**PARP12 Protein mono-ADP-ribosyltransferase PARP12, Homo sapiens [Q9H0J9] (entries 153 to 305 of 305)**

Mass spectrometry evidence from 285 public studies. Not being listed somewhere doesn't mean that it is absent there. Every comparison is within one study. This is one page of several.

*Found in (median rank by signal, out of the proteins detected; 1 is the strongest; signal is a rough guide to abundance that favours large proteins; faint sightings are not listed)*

proximal tubular epithelial cells: rank 4200 of 6400 (1 study)
CD34+ hematopoietic stem/progenitor cells: rank 4400 of 7000 (1 study)
valve interstitial cells: rank 4600 of 7600 (1 study)
colorectal tumor: rank 4800 of 8000 (2 studies, 4000 to 5500)
liver spheroids: rank 4100 of 5900 (1 study)
SEM cells: rank 4800 of 8100 (1 study)
patient-derived tumoroids: rank 4400 of 6600 (1 study)
H1299 cells: rank 4700 of 7500 (2 studies, 4500 to 4800)
HCT116 cells: rank 4900 of 8300 (7 studies, 1800 to 5600)
Huh7 cells (Homo sapiens with MERS coronavirus): rank 4500 of 6900 (1 study)
SKOV3-IP1 cells: rank 4300 of 6300 (1 study)
PC-3 cells: rank 4600 of 7200 (2 studies, 4400 to 4800)
MCF10A cells: rank 4600 of 7300 (3 studies, 2500 to 6500)
H460 cells: rank 4400 of 6500 (1 study)
RKO cells: rank 4700 of 7300 (1 study)
LNCaP cells: rank 4800 of 7700 (2 studies, 4400 to 5200)
BT-549 cells: rank 4700 of 7200 (2 studies, 4500 to 4900)
HEK293 cells: rank 5200 of 8900 (4 studies, 4900 to 6400)
dermal fibroblasts: rank 4800 of 7500 (2 studies, 3700 to 5900)
A549 cells: rank 4800 of 7500 (8 studies, middle half 4100 to 5100)
SNU-423 cells: rank 4500 of 6600 (1 study)
heart left ventricle: rank 4600 of 6800 (2 studies, 3600 to 5500)
TIG-3 cells: rank 4600 of 6700 (1 study)
KYSE-270 cells: rank 5100 of 8300 (1 study)
Hep3B2.1-7 cells: rank 4600 of 6600 (1 study)
HAP1 cells: rank 5200 of 8600 (3 studies, 4700 to 5400)
IMR-90 cells: rank 5100 of 8100 (1 study)
transplanted colon organoids: rank 4600 of 6700 (1 study)
SU.86.86 cells: rank 5100 of 7900 (1 study)
HFFF2 cells: rank 4600 of 6700 (1 study)
mobilized peripheral blood CD34+ cells: rank 5200 of 8300 (1 study)
T-ALL cells: rank 4900 of 7500 (1 study)
HaCaT cells: rank 5400 of 9000 (2 studies)
prostate cancer organoids: rank 4800 of 7100 (1 study)
SK-MEL-28 cells: rank 6000 of 11000 (1 study)
MM.1S cells: rank 5200 of 8300 (1 study)
NALM-6 cells: rank 5200 of 8100 (1 study)
SK-MEL-147 cells: rank 5200 of 8000 (1 study)
NCI-H929 cells: rank 5400 of 8500 (1 study)
HMC3 cells: rank 5300 of 8200 (1 study)
Flp-In T-REx 293 cells: rank 5400 of 8300 (1 study)
skin organoid epidermis: rank 4900 of 7100 (1 study)
colon organoids: rank 5100 of 7400 (1 study)
MCF7 cells: rank 5200 of 7800 (5 studies, 4600 to 6000)
SK-N-BE(2) cells: rank 5200 of 7600 (1 study)
prostate cancer cells: rank 6000 of 9600 (1 study)
HFFF-TERT fibroblasts (Homo sapiens with Human betaherpesvirus 5): rank 5300 of 7800 (1 study)
PANC-1 cells: rank 5400 of 7800 (1 study)
MIA PaCa-2 cells: rank 5700 of 8600 (1 study)
TT cells: rank 5600 of 8100 (1 study)
SW480 cells: rank 5800 of 8500 (3 studies, 3500 to 5900)
medulloblastoma: rank 5700 of 8200 (1 study)
Merkel cell carcinoma xenograft tumor (Homo sapiens with Mus musculus): rank 6700 of 11000 (1 study)
NCI-H660 cells: rank 6300 of 9500 (1 study)
embryoid bodies: rank 6500 of 9500 (1 study)
induced pluripotent stem cells: rank 6600 of 9600 (1 study)

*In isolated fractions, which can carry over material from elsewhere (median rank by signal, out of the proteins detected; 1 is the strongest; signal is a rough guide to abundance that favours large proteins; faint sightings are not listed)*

virions (Zaire ebolavirus with Homo sapiens): rank 990 of 3300 (1 study)

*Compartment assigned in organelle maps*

nucleus: U2OS cells, Flp-In 293 cells

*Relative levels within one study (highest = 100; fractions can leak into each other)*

HCC1954 cells 100, HCC1187 cells 95, BT-549 cells 94, HCC1937 cells 80, down to SK-BR-3 cells 37
MDA-MB-231 cells 100, BT-549 cells 75, HCC1599 cells 67, HCC1937 cells 63, down to HCC2157 cells 49
SNU-387 cells 100, HuH-1 cells 74, Hep3B cells 55, HLF cells 48, down to SNU-182 cells 7
Jurkat cells 100, A431 cells 98, NCI-H1975 cells 58, K562 cells 58, down to SK-MEL-147 cells 33
SNU-387 cells 100, HuH-1 cells 76, PH5CH-LTm cells 68, PH5CM-LTb1 cells 66, down to SNU-182 cells 7
MOLM-16 cells 100, K562 cells 59, NOMO-1 cells 15

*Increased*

human A549 cells | influenza A virus infection (18 h) vs mock | 2.2× (n=3)
human A549 lung epithelial cells carrying an ISG15-promoter Renilla reporter (AIR cells) | wild-type IFN-beta 1x vs mock | 2.3× (n=3)
human A549 lung epithelial cells carrying an ISG15-promoter Renilla reporter (AIR cells) | wild-type IFN-beta 10x vs mock | 4.8× (n=3)
human A549 lung epithelial cells carrying an ISG15-promoter Renilla reporter (AIR cells) | IFN-beta deltaS13 1x vs mock | 3.5× (n=3)
human A549 lung epithelial cells carrying an ISG15-promoter Renilla reporter (AIR cells) | IFN-beta deltaS13 10x vs mock | 8.1× (n=3)
human stem cell-derived lung alveolar type II epithelial cells | nsp15 H235A EndoU mutant vs wild-type SARS-CoV-2 (72 h) | 3.7× (n=3)
human stem cell-derived lung alveolar type II epithelial cells | nsp15 K290A EndoU mutant vs wild-type SARS-CoV-2 (72 h) | 5.3× (n=3)
cultured human brain endothelial cells | interferon gamma vs untreated | 1.5× (n=3)
human Caco-2 cells | SARS-CoV-2 infection (24 h) vs mock | 1.5× (n=3)
human Calu-3 lung adenocarcinoma cells | ancestral SARS-CoV-2 (3 days) vs UV-inactivated ancestral virus | 1.8× (n=3)
human Calu-3 lung adenocarcinoma cells | ancestral SARS-CoV-2 (3 days) vs not infected | 2× (n=3)
human Calu-3 lung adenocarcinoma cells | alpha variant SARS-CoV-2 (3 days) vs not infected | 2× (n=3)
human Calu-3 lung adenocarcinoma cells | ancestral SARS-CoV-2 (7 days) vs UV-inactivated ancestral virus | 1.3× (n=3); this study has 2 more such comparisons
primary human CD4 T cells | 100 U interferon-beta vs vehicle at time point 7 | 2.5× (n=4)
primary human CD4 T cells | 1000 U interferon-beta vs vehicle at time point 7 | 2.7× (n=4)
colorectal cancer patient-derived organoid cells expanded in culture | interferon gamma (600 ng/ml, 48 h) vs DMSO vehicle control | 1.9× (n=3)
pan-cytokeratin-positive keratinocytes laser-microdissected from FFPE skin biopsies of people | DRESS vs healthy skin | 2.1× (n=5)
pan-cytokeratin-positive keratinocytes laser-microdissected from FFPE skin biopsies of people | toxic epidermal necrolysis vs healthy skin | 2.4× (n=5)
laser-microdissected epithelial cells from human fallopian tube lesions and high-grade serous carcinoma | invasive carcinoma vs FOXJ1-negative epithelium | 1.6× (n=6)
human fibroblast cells | Sendai virus (8 h) vs uninfected | 1.4× (n=2)
human gingival fibroblasts cultured in vitro | HSV-1 infection 36 h vs 0 h | 1.7× (n=3)
human gingival fibroblasts cultured in vitro | HSV-1 infection 48 h vs 0 h | 1.8× (n=3)
human gingival fibroblasts cultured in vitro | HSV-1 infection 72 h vs 0 h | 1.9× (n=3)
human HAP1 cells | USP18 knockout vs wild type, both treated with IFN | 1.6× (n=3)
human HAP1 cells | IFNα2a vs untreated, in USP18 knockout | quantified only in KO + IFN (n=3)
human HAP1 wild-type cells | IFNγ vs untreated | 2× (n=3)
human HAP1 TAP2 knockout cells | IFNγ vs untreated, in TAP2 knockout cells | 1.5× (n=3)
human HFF-1 foreskin fibroblasts | HCMV infection (48 h) vs mock, in wild-type cells | 2.4× (n=4)
human HFF-1 foreskin fibroblasts | HCMV infection (72 h) vs mock, in wild-type cells | 1.8× (n=4)
human HFF-1 foreskin fibroblasts | HCMV infection (48 h) vs mock, in ZAP knockout cells | 2.9× (n=4)
human HFFF-TERT fibroblasts | MG132 (from 2 h after infection) vs no MG132, in vaccinia virus infection at 12 h | 1.4× (n=3)
human HMC3 microglial cells | Torin2 (24 h) vs DMSO | 2× (n=3)
human HT-29 colorectal adenocarcinoma cells | 25 µM mitragynine (24 h) vs DMSO vehicle | 1.7× (n=5)
human HT-29 colorectal adenocarcinoma cells | 50 µM mitragynine (24 h) vs DMSO vehicle | 2.4× (n=5)
laser-microdissected inner epidermis (excluding stratum corneum) of human skin biopsies | lesional psoriasis skin vs healthy control skin | 1.9× (n=8)
decellularized extracellular matrix deposited by iPSC-derived cardiac fibroblasts | pro-fibrotic conditions (no bFGF, higher seeding density) vs control (bFGF) | 7.5× (n=3)
human induced pluripotent stem cells differentiated into keratinocytes in culture | passage 0 vs day 17 of differentiation | 3.9× (n=5)
human K029A melanoma cells | chronic BRAF-inhibitor resistant vs parental, both DMSO-treated | 1.5× (n=3)
human MCF7 breast cancer cells | CDS2 knockout vs control sgRNA | 1.8× (n=4)
human MDA-MB-231 triple-negative breast cancer cells | radioresistant vs parental (radiosensitive) | 3.8× (n=3)
human PaTu-8902 pancreatic cancer cells | 500 nM brequinar (7 days) vs DMSO | 1.5× (n=3)
in vitro differentiated human SGBS adipocytes | 10 µM TBBPA vs DMSO (8 days) | 2.5× (n=4)
in vitro differentiated human SGBS adipocytes | 10 µM TCBPA vs DMSO (8 days) | 2.2× (n=4)
human SKOV3-IP1 ovarian cancer cells | 500 nM decitabine vs untreated | 1.8× (n=3)
human SNU-C5 colorectal cancer cells | IFNγ priming vs no priming, both infected with EPEC-0 for 2 h | 1.8× (n=2)
human SNU-C5 colorectal cancer cells | IFNγ priming vs no priming, both infected with EPEC-1 for 2 h | 1.7× (n=2)
human SUM159 breast cancer cells | MZ1-resistant vs parental | 2.6× (n=4)
human SW620 colorectal adenocarcinoma cells vs human SW480 colorectal adenocarcinoma cells | SW620 vs SW480 cells | 1.3× (n=3)
human THP-1 monocytic cells | interferon alpha (10 ng/mL, 16 h) vs untreated | 1.9× (n=3)
PMA-differentiated human THP-1 cells expressing dCas9-KRAB (CRISPRi) | LPS (100 ng/ml, 8 h) vs unstimulated | 1.7× (n=6)
human THP-1 monocytic cells | 40 nM bis-HTE-dd-cGAMP for 18 h vs untreated | 3.9× (n=4)
PMA-differentiated human THP-1 macrophages | heat-inactivated MVA (12 h) vs mock-infected (12 h) | 2× (n=2)
PMA-differentiated human THP-1 macrophages | LPS + IFNγ (48 h) vs PBS control | 6.8× (n=4)
PMA-differentiated human THP-1 macrophages vs human THP-1 cells | PMA-differentiated M0 macrophages vs undifferentiated THP-1 monocytes | 1.6× (n=3)
PMA-differentiated human THP-1 macrophages | M1-like polarization (IFN-gamma + LPS) vs M0 macrophages | 1.9× (n=3)
human TOV-112D ovarian cancer cells treated with transfection reagent | tRNALeu(TAA) transfection vs no tRNA, both with 100 nM camptothecin | 4.3× (n=3)
human naive pluripotent stem cells differentiated in 2D culture toward trophectoderm | 2% DMSO vs N2B27 medium without DMSO | 1.9×

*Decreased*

human 22Rv1 prostate cancer cells vs human RWPE-1 benign prostate epithelial cells | 22Rv1 prostate cancer cells vs benign RWPE-1 cells, both in MEM | 1.6× (n=3)
human A1847 ovarian cancer cells | dBET6-resistant vs parental | 1.7× (n=4)
human A1847 ovarian cancer cells | thalidomide-degrader-resistant vs parental | 2.1× (n=4)
human A375 melanoma cells | gemcitabine (20 nM, 24 h) vs untreated | 1.6× (n=3)
proliferative early-passage human IMR90 lung fibroblasts | Inflachromene (5 days) vs untreated | 2× (n=3)
human hiPSC-derived Ngn2-induced neurons vs human hiPSCs | Ngn2-induced neurons (18 days) vs hiPSCs | 11× (n=2)
human induced pluripotent stem cells 201B7 vs human dermal fibroblasts HDF1388 in culture | iPSC 201B7 vs parental dermal fibroblasts | 2.2× (n=3)
human JeKo-1 mantle cell lymphoma cells with CRISPR activation | RNF19B activation vs non-targeting control, both after CTL019 CAR-T cells | 2.7× (n=3)
NP-40-soluble proteins of human K562 cells | heat shock (0 h recovery) vs mock shock | 1.5× (n=3)
NP-40-soluble proteins of human K562 cells | heat shock (1 h recovery) vs mock shock | 1.5× (n=3)
NP-40-soluble proteins of human K562 cells | heat shock (2 h recovery) vs mock shock | 1.4× (n=3)
human MCF7 breast cancer cells | long-term estrogen-deprived (LTED) cells in their own estrogen-free medium vs parental cells in normal medium | 2.5× (n=3)
monocyte-derived myeloid cells from healthy human blood donors | CAF-induced MDSC vs immature dendritic cells | 1.8× (n=3)
human PSN1 pancreatic cancer cells | JNJ-64619178 plus indisulam (96 h) vs DMSO | 1.8× (n=8)
human SK-N-BE2 neuroblastoma cells | VZV infection (22 h) vs uninfected | quantified only in uninfected (n=4)
human SW1222 colorectal cancer cells | hypoxia vs normoxia, both at pH 6.4 | 1.7× (n=3)
human SW1222 colorectal cancer cells | acidic pH 6.4 vs pH 7.4, both in hypoxia | 1.7× (n=3)

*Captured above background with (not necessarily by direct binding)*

lncRNA RAP-MS pull-downs from human foreskin fibroblasts lytically infected with HCMV Toledo | RNA1.2 sense probe vs antisense probe | quantified only in RNA1.2 sense (n=2)
RNA-binding protein pull-downs from human Jurkat T cells co-incubated with EVs from RBE cells | EV RNA-tagged pull-down vs control, 1 h co-incubation | 5.5× (n=3)
nucleic acid affinity pull-downs from lysates of human THP-1 cells | poly(A:U) vs poly(U) | quantified only in poly(A:U) (n=4)
anti-GFP nanobody pull-downs from nuclear extracts of human U2OS cells | YFP-PML pull-down vs wild-type control pull-down, both treated with 1 uM arsenic for 2 h | 8× (n=4)
streptavidin pull-downs of APEX-biotinylated proteins from tetracycline-induced human U2OS cells under sodium arsenate stress | G3BP1-APEX vs NES-APEX pull-down, both with DMSO and arsenate stress | 3.1× (n=3)
streptavidin pull-downs of APEX-biotinylated proteins from tetracycline-induced human U2OS cells under sodium arsenate stress | G3BP1-APEX vs NES-APEX pull-down, both with QUMA-1 and arsenate stress | 5.3× (n=4)
streptavidin pull-downs of biotinylated proteins from human U87-MG cells expressing doxycycline-induced MX2 constructs with TurboID | MX2-TurboID fusion vs TurboID released from MX2 (T2A control), no interferon | quantified only in MX2 -IFN (n=4)
streptavidin pull-downs of biotinylated proteins from human U87-MG cells expressing doxycycline-induced MX2 constructs with TurboID | MX2-TurboID fusion vs TurboID released from MX2 (T2A control), both infected with HSV-1 | quantified only in MX2 HSV-1 (n=4)

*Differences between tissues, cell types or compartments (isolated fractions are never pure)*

extracellular vesicles from human MDA-MB-231 breast cancer cells | MoVes vs small EVs | 1.5× lower (n=3)
Homo sapiens | islets vs exocrine tissue, non-pregnant | 1.6× lower (n=6)

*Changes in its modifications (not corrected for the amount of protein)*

K289 ubiquitination (GlyGly-lysine) (Q9H0J9): human meningeal cells derived from primary cells, cultured in vitro | TRAF7 knockdown vs GFP shRNA control | 2.8× higher (n=3)
S258 phosphorylation (Q9H0J9): human ML-1 cells | 10% serum (10 min) vs untreated | 20× higher (n=4)
S263 phosphorylation (Q9H0J9): human cardiac myocytes (HCM) in culture | 10% serum (10 min) vs untreated | 2.7× lower (n=4)
S263 phosphorylation (Q9H0J9): human HCT116 cells | Salmonella infection (30 min) vs uninfected | 2× higher (n=3)
S263 phosphorylation (Q9H0J9): human HCT116 cells | Salmonella infection (2 h) vs uninfected | 1.9× higher (n=3)